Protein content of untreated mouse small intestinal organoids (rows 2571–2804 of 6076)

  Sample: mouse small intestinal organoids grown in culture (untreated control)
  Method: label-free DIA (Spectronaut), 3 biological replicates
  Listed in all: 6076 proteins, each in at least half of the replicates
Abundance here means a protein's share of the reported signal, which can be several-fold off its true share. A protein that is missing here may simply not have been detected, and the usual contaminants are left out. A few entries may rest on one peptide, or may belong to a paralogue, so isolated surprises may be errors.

2571. Nat2 (Arylamine N-acetyltransferase 2) — 57 ppm
2572. Rhpn2 (Rhophilin-2) — 57 ppm
2573. Dcaf7 (DDB1- and CUL4-associated factor 7) — 57 ppm
2574. Smim24 (Small integral membrane protein 24) — 57 ppm
2575. Polr1a (DNA-directed RNA polymerase I subunit RPA1) — 57 ppm
2576. Ccdc47 (PAT complex subunit CCDC47) — 57 ppm
2577. Vta1 (Vacuolar protein sorting-associated protein VTA1 homolog) — 57 ppm
2578. Gns (N-acetylglucosamine-6-sulfatase) — 57 ppm
2579. Smdt1 (Essential MCU regulator, mitochondrial) — 57 ppm
2580. Nup133 (Nuclear pore complex protein Nup133) — 57 ppm
2581. Emc4 (ER membrane protein complex subunit 4) — 57 ppm
2582. Trappc4 (Trafficking protein particle complex subunit 4) — 57 ppm
2583. Hspa4l (Heat shock 70 kDa protein 4L) — 57 ppm
2584. Aamdc (Mth938 domain-containing protein) — 57 ppm
2585. Rfc5 (Replication factor C subunit 5) — 57 ppm
2586. Mepce (7SK snRNA methylphosphate capping enzyme) — 57 ppm
2587. Prim2 (DNA primase large subunit) — 56 ppm
2588. Cdk2 (Cyclin-dependent kinase 2) — 56 ppm
2589. C1s1 (Complement C1s-1 subcomponent) — 56 ppm, detected in 2 of 3
2590. Farp1 (FERM, ARHGEF and pleckstrin domain-containing protein 1) — 56 ppm
2591. Ube2a (Ubiquitin-conjugating enzyme E2 A) — 56 ppm
2592. Fam221b (Protein FAM221B) — 56 ppm
2593. Mrpl1 (Large ribosomal subunit protein uL1m) — 56 ppm
2594. Stard4 (StAR-related lipid transfer protein 4) — 56 ppm
2595. Sh3gl1 (Endophilin-A2) — 56 ppm
2596. Arhgef18 (Rho guanine nucleotide exchange factor 18) — 56 ppm
2597. Prrc1 (Protein PRRC1) — 56 ppm
2598. Thoc2 (THO complex subunit 2) — 56 ppm
2599. Zc3h11a (Zinc finger CCCH domain-containing protein 11A) — 56 ppm
2600. Ash2l (Set1/Ash2 histone methyltransferase complex subunit ASH2) — 56 ppm
2601. Ppox (Protoporphyrinogen oxidase) — 56 ppm
2602. Pigt (GPI-anchor transamidase component PIGT) — 56 ppm
2603. Ebna1bp2 (Probable rRNA-processing protein EBP2) — 56 ppm
2604. Usp47 (Ubiquitin carboxyl-terminal hydrolase 47) — 56 ppm
2605. Afg1l (AFG1-like ATPase) — 56 ppm
2606. Pcbd2 (Pterin-4-alpha-carbinolamine dehydratase 2) — 56 ppm
2607. Znf622 (Cytoplasmic 60S subunit biogenesis factor ZNF622) — 56 ppm
2608. Mlycd (Malonyl-CoA decarboxylase, mitochondrial) — 56 ppm
2609. Esrp1 (Epithelial splicing regulatory protein 1) — 55 ppm
2610. Akap8 (A-kinase anchor protein 8) — 55 ppm
2611. Rad23a (UV excision repair protein RAD23 homolog A) — 55 ppm
2612. Mark2 (Serine/threonine-protein kinase MARK2) — 55 ppm
2613. Slc67a1 (Solute carrier family 22 member 18) — 55 ppm
2614. Coq5 (2-methoxy-6-polyprenyl-1,4-benzoquinol methylase, mitochondrial) — 55 ppm
2615. Larp4b (La-related protein 4B) — 55 ppm
2616. Gusb (Beta-glucuronidase) — 55 ppm
2617. Nifk (MKI67 FHA domain-interacting nucleolar phosphoprotein) — 55 ppm
2618. Rtn4ip1 (NAD(P)H oxidoreductase RTN4IP1, mitochondrial) — 55 ppm
2619. B4galt1 (Beta-1,4-galactosyltransferase 1) — 55 ppm
2620. Krr1 (KRR1 small subunit processome component homolog) — 55 ppm
2621. Pym1 (Partner of Y14 and mago) — 55 ppm
2622. Nubp2 (Cytosolic Fe-S cluster assembly factor NUBP2) — 55 ppm
2623. Eif2b5 (Translation initiation factor eIF2B subunit epsilon) — 55 ppm
2624. Aldh7a1 (Alpha-aminoadipic semialdehyde dehydrogenase) — 55 ppm
2625. Elmo3 (Engulfment and cell motility protein 3) — 55 ppm
2626. Map2k3 (Dual specificity mitogen-activated protein kinase kinase 3) — 55 ppm
2627. Son (Protein SON) — 55 ppm
2628. Sigmar1 (Sigma non-opioid intracellular receptor 1) — 55 ppm
2629. Grb7 (Growth factor receptor-bound protein 7) — 55 ppm
2630. Arpin (Arpin) — 55 ppm
2631. Cpne1 (Copine-1) — 55 ppm
2632. Col5a1 (Collagen alpha-1(V) chain) — 55 ppm
2633. Akr1e2 (1,5-anhydro-D-fructose reductase) — 55 ppm
2634. Uba5 (Ubiquitin-like modifier-activating enzyme 5) — 55 ppm
2635. Acyp1 (Acylphosphatase-1) — 55 ppm
2636. Esyt1 (Extended synaptotagmin-1) — 55 ppm
2637. Lamtor5 (Ragulator complex protein LAMTOR5) — 55 ppm
2638. Prkab1 (5'-AMP-activated protein kinase subunit beta-1) — 55 ppm
2639. Ppp4r2 (Serine/threonine-protein phosphatase 4 regulatory subunit 2) — 55 ppm
2640. Gak (Cyclin-G-associated kinase) — 55 ppm
2641. Hdhd5 (Haloacid dehalogenase-like hydrolase domain-containing 5) — 55 ppm
2642. Noc4l (Nucleolar complex protein 4 homolog) — 55 ppm
2643. Rad51 (DNA repair protein RAD51 homolog 1) — 54 ppm
2644. Map3k2 (Mitogen-activated protein kinase kinase kinase 2) — 54 ppm
2645. Iws1 (Protein IWS1 homolog) — 54 ppm
2646. Plk1 (Serine/threonine-protein kinase PLK1) — 54 ppm
2647. Map7 (Ensconsin) — 54 ppm
2648. Scpep1 (Retinoid-inducible serine carboxypeptidase) — 54 ppm
2649. Pdcd2 (Programmed cell death protein 2) — 54 ppm
2650. Synj2bp (Synaptojanin-2-binding protein) — 54 ppm
2651. Vps51 (Vacuolar protein sorting-associated protein 51 homolog) — 54 ppm
2652. Pfkfb4 (6-phosphofructo-2-kinase/fructose-2,6-bisphosphatase 4) — 54 ppm
2653. Aldh1a7 (Aldehyde dehydrogenase, cytosolic 1) — 54 ppm
2654. Casc3 (Protein CASC3) — 54 ppm
2655. Prodh (Proline dehydrogenase 1, mitochondrial) — 54 ppm
2656. Psmf1 (Proteasome inhibitor PI31 subunit) — 54 ppm
2657. Slc31a1 (High affinity copper uptake protein 1) — 54 ppm
2658. Exosc10 (Exosome complex component 10) — 54 ppm
2659. Pdss2 (All trans-polyprenyl-diphosphate synthase PDSS2) — 54 ppm
2660. Creld2 (Protein disulfide isomerase Creld2) — 54 ppm
2661. Akr1b8 (Aldose reductase-related protein 2) — 54 ppm
2662. Gys1 (Glycogen [starch] synthase, muscle) — 54 ppm
2663. Alg2 (Alpha-1,3/1,6-mannosyltransferase ALG2) — 54 ppm
2664. Magt1 (Dolichyl-diphosphooligosaccharide--protein glycosyltransferase subunit MAGT1) — 54 ppm
2665. Kyat1 (Kynurenine--oxoglutarate transaminase 1) — 54 ppm
2666. Mrfap1 (MORF4 family-associated protein 1) — 54 ppm
2667. Zyx (Zyxin) — 54 ppm
2668. Slc44a1 (Choline transporter-like protein 1) — 54 ppm
2669. Lsr (Lipolysis-stimulated lipoprotein receptor) — 54 ppm
2670. Nudt14 (Uridine diphosphate glucose pyrophosphatase NUDT14) — 54 ppm
2671. Ada (Adenosine deaminase) — 54 ppm
2672. Exosc9 (Exosome complex component RRP45) — 53 ppm
2673. Pecr (Peroxisomal trans-2-enoyl-CoA reductase) — 53 ppm
2674. Galk2 (N-acetylgalactosamine kinase) — 53 ppm
2675. Sap30bp (SAP30-binding protein) — 53 ppm
2676. Nelfb (Negative elongation factor B) — 53 ppm
2677. Thoc3 (THO complex subunit 3) — 53 ppm
2678. Scfd2 (Sec1 family domain-containing protein 2) — 53 ppm
2679. Rrp9 (U3 small nucleolar RNA-interacting protein 2) — 53 ppm
2680. Imp4 (U3 small nucleolar ribonucleoprotein protein IMP4) — 53 ppm
2681. Chmp1a (Charged multivesicular body protein 1a) — 53 ppm
2682. Tram1 (Translocating chain-associated membrane protein 1) — 53 ppm
2683. Mcts1 (Malignant T-cell-amplified sequence 1) — 53 ppm
2684. Pld3 (5'-3' exonuclease PLD3) — 53 ppm
2685. Dnm1 (Dynamin-1) — 53 ppm
2686. Lrp2 (Low-density lipoprotein receptor-related protein 2) — 53 ppm
2687. Bckdk (Branched-chain alpha-ketoacid dehydrogenase kinase) — 53 ppm
2688. Nme3 (Nucleoside diphosphate kinase 3) — 53 ppm
2689. Tma7 (Translation machinery-associated protein 7) — 53 ppm
2690. Denr (Density-regulated protein) — 53 ppm
2691. Maip1 (m-AAA protease-interacting protein 1, mitochondrial) — 53 ppm
2692. Acbd5 (Acyl-CoA-binding domain-containing protein 5) — 53 ppm
2693. Nudcd2 (NudC domain-containing protein 2) — 53 ppm
2694. Slc29a1 (Equilibrative nucleoside transporter 1) — 53 ppm
2695. Xrcc6 (X-ray repair cross-complementing protein 6) — 53 ppm
2696. Mms19 (MMS19 nucleotide excision repair protein homolog) — 53 ppm
2697. Tm9sf1 (Transmembrane 9 superfamily member 1) — 52 ppm
2698. Ercc2 (General transcription and DNA repair factor IIH helicase subunit XPD) — 52 ppm
2699. Pnpo (Pyridoxine-5'-phosphate oxidase) — 52 ppm
2700. Nol11 (Nucleolar protein 11) — 52 ppm
2701. Wac (WW domain-containing adapter protein with coiled-coil) — 52 ppm
2702. Dpf2 (Zinc finger protein ubi-d4) — 52 ppm
2703. Oxa1l (Mitochondrial inner membrane protein OXA1L) — 52 ppm
2704. Abcc2 (ATP-binding cassette sub-family C member 2) — 52 ppm
2705. Tsen34 (tRNA-splicing endonuclease subunit Sen34) — 52 ppm
2706. Uck2 (Uridine-cytidine kinase 2) — 52 ppm
2707. Hars2 (Histidine--tRNA ligase, mitochondrial) — 52 ppm
2708. Ptprk (Receptor-type tyrosine-protein phosphatase kappa) — 52 ppm
2709. Zcchc8 (Zinc finger CCHC domain-containing protein 8) — 52 ppm
2710. Nudt19 (Acyl-coenzyme A diphosphatase NUDT19) — 52 ppm
2711. Wdr11 (WD repeat-containing protein 11) — 52 ppm
2712. Hirip3 (HIRA-interacting protein 3) — 52 ppm
2713. Coq4 (Ubiquinone biosynthesis protein COQ4 homolog, mitochondrial) — 52 ppm
2714. Cdc16 (Cell division cycle protein 16 homolog) — 52 ppm
2715. Sort1 (Sortilin) — 52 ppm
2716. Cyrib (CYFIP-related Rac1 interactor B) — 52 ppm
2717. Stx18 (Syntaxin-18) — 52 ppm
2718. Pglyrp1 (Peptidoglycan recognition protein 1) — 52 ppm
2719. Ubqln2 (Ubiquilin-2) — 52 ppm
2720. Gfpt2 (Glutamine--fructose-6-phosphate aminotransferase [isomerizing] 2) — 52 ppm
2721. Stxbp2 (Syntaxin-binding protein 2) — 52 ppm
2722. Noc2l (Nucleolar complex protein 2 homolog) — 52 ppm
2723. Plbd1 (Phospholipase B-like 1) — 52 ppm
2724. Xpo7 (Exportin-7) — 52 ppm
2725. Sart1 (U4/U6.U5 tri-snRNP-associated protein 1) — 52 ppm
2726. Fam210a (Protein FAM210A) — 52 ppm
2727. Snx6 (Sorting nexin-6) — 52 ppm
2728. Gfm2 (Ribosome-releasing factor 2, mitochondrial) — 52 ppm
2729. Paox (Peroxisomal N(1)-acetyl-spermine/spermidine oxidase) — 51 ppm
2730. Nfyb (Nuclear transcription factor Y subunit beta) — 51 ppm
2731. Mrpl2 (Large ribosomal subunit protein uL2m) — 51 ppm
2732. Ptprf (Receptor-type tyrosine-protein phosphatase F) — 51 ppm
2733. Myo1b (Unconventional myosin-Ib) — 51 ppm
2734. Snap29 (Synaptosomal-associated protein 29) — 51 ppm
2735. Rbm42 (RNA-binding protein 42) — 51 ppm
2736. Ints1 (Integrator complex subunit 1) — 51 ppm
2737. Stat1 (Signal transducer and activator of transcription 1) — 51 ppm
2738. Mettl1 (tRNA (guanine-N(7)-)-methyltransferase) — 51 ppm
2739. Rpgrip1l (Protein fantom) — 51 ppm
2740. Nagk (N-acetyl-D-glucosamine kinase) — 51 ppm
2741. Ap3s1 (AP-3 complex subunit sigma-1) — 51 ppm
2742. Nup58 (Nucleoporin p58/p45) — 51 ppm
2743. Suox (Sulfite oxidase, mitochondrial) — 51 ppm
2744. Mrpl53 (Large ribosomal subunit protein mL53) — 51 ppm
2745. Vwa8 (von Willebrand factor A domain-containing protein 8) — 51 ppm
2746. Yipf3 (Protein YIPF3) — 51 ppm
2747. Pola2 (DNA polymerase alpha subunit B) — 51 ppm
2748. Nrf1 (Nuclear respiratory factor 1) — 51 ppm
2749. Ufd1 (Ubiquitin recognition factor in ER-associated degradation protein 1) — 51 ppm
2750. Hk1 (Hexokinase-1) — 51 ppm
2751. Fech (Ferrochelatase, mitochondrial) — 51 ppm
2752. Anxa6 (Annexin A6) — 51 ppm
2753. Vbp1 (Prefoldin subunit 3) — 51 ppm
2754. Txnl4a (Thioredoxin-like protein 4A) — 51 ppm
2755. Eif1a (Eukaryotic translation initiation factor 1A) — 51 ppm
2756. Gatd1 (Glutamine amidotransferase-like class 1 domain-containing protein 1) — 51 ppm
2757. Aurkaip1 (Small ribosomal subunit protein mS38) — 51 ppm
2758. Cpsf2 (Cleavage and polyadenylation specificity factor subunit 2) — 51 ppm
2759. Dnajc10 (DnaJ homolog subfamily C member 10) — 51 ppm
2760. Elac2 (Zinc phosphodiesterase ELAC protein 2) — 51 ppm
2761. Abcg2 (Broad substrate specificity ATP-binding cassette transporter ABCG2) — 51 ppm
2762. Nceh1 (Neutral cholesterol ester hydrolase 1) — 51 ppm
2763. Nmral1 (NmrA-like family domain-containing protein 1) — 51 ppm
2764. Gsk3b (Glycogen synthase kinase-3 beta) — 51 ppm
2765. Gmpr2 (GMP reductase 2) — 51 ppm
2766. Rsu1 (Ras suppressor protein 1) — 51 ppm
2767. Fuom (Fucose mutarotase) — 51 ppm
2768. Gatad2b (Transcriptional repressor p66-beta) — 51 ppm
2769. Cnbp (CCHC-type zinc finger nucleic acid binding protein) — 51 ppm
2770. Usp24 (Ubiquitin carboxyl-terminal hydrolase 24) — 51 ppm
2771. Carm1 (Histone-arginine methyltransferase CARM1) — 51 ppm
2772. Ddx56 (Probable ATP-dependent RNA helicase DDX56) — 51 ppm
2773. Pnpt1 (Polyribonucleotide nucleotidyltransferase 1, mitochondrial) — 51 ppm
2774. Mrps24 (Small ribosomal subunit protein uS3m) — 51 ppm
2775. Ubr5 (E3 ubiquitin-protein ligase UBR5) — 51 ppm
2776. Ublcp1 (Ubiquitin-like domain-containing CTD phosphatase 1) — 51 ppm
2777. Txndc9 (Thioredoxin domain-containing protein 9) — 51 ppm
2778. Gtf2b (Transcription initiation factor IIB) — 51 ppm
2779. Fhl2 (Four and a half LIM domains protein 2) — 50 ppm
2780. Tmem30b (Cell cycle control protein 50B) — 50 ppm
2781. Ubxn4 (UBX domain-containing protein 4) — 50 ppm
2782. Pgam5 (Serine/threonine-protein phosphatase PGAM5, mitochondrial) — 50 ppm
2783. Ccdc12 (Coiled-coil domain-containing protein 12) — 50 ppm
2784. Scrn2 (Secernin-2) — 50 ppm
2785. Gsdmd (Gasdermin-D) — 50 ppm
2786. Trim2 (Tripartite motif-containing protein 2) — 50 ppm
2787. Galnt3 (Polypeptide N-acetylgalactosaminyltransferase 3) — 50 ppm
2788. Dnah17 (Dynein axonemal heavy chain 17) — 50 ppm
2789. Ncbp2 (Nuclear cap-binding protein subunit 2) — 50 ppm
2790. Sptlc1 (Serine palmitoyltransferase 1) — 50 ppm
2791. Ndufaf3 (NADH dehydrogenase [ubiquinone] 1 alpha subcomplex assembly factor 3) — 50 ppm
2792. Mocs2 (Molybdopterin synthase sulfur carrier subunit) — 50 ppm
2793. Znf638 (Zinc finger protein 638) — 50 ppm
2794. Atp6v1c1 (V-type proton ATPase subunit C 1) — 50 ppm
2795. Zzef1 (Zinc finger ZZ-type and EF-hand domain-containing protein 1) — 50 ppm
2796. Mrps14 (Small ribosomal subunit protein uS14m) — 50 ppm
2797. Minpp1 (Multiple inositol polyphosphate phosphatase 1) — 50 ppm
2798. Utp3 (Something about silencing protein 10) — 50 ppm
2799. Txnrd2 (Thioredoxin reductase 2, mitochondrial) — 50 ppm
2800. Sh2d4a (SH2 domain-containing protein 4A) — 50 ppm
2801. Thoc1 (THO complex subunit 1) — 50 ppm
2802. Vamp7 (Vesicle-associated membrane protein 7) — 50 ppm
2803. Prpf3 (U4/U6 small nuclear ribonucleoprotein Prp3) — 49 ppm
2804. Birc6 (Dual E2 ubiquitin-conjugating enzyme/E3 ubiquitin-protein ligase BIRC6) — 49 ppm